## TMEM87A Transmembrane protein 87A in Sus scrofa

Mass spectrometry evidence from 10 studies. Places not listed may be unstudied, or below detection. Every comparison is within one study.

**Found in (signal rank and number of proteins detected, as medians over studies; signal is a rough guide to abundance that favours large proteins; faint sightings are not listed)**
anterior pituitary cells — rank 1400 of 6400 (1 study)
pancreatic ductal organoids — rank 1900 of 8300 (1 study)
distal colon — rank 1300 of 3200 (1 study)
stomach fundus — rank 1200 of 2400 (1 study)
endometrium — rank 1800 of 5100 (1 study)
pituitary gland — rank 2300 of 6400 (1 study)
granulosa cells — rank 1800 of 3100 (1 study)
cecum — rank 1900 of 3500 (1 study)
pancreas — rank 3100 of 6500 (2 studies, 2300 to 3900)
lung — rank 3700 of 6100 (1 study)

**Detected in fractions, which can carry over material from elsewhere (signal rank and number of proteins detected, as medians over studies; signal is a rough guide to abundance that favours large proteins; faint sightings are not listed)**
gastric parietal cells, stimulation-associated vesicles — rank 200 of 2400 (1 study)
gastric parietal cells, tubulovesicles — rank 410 of 2400 (1 study)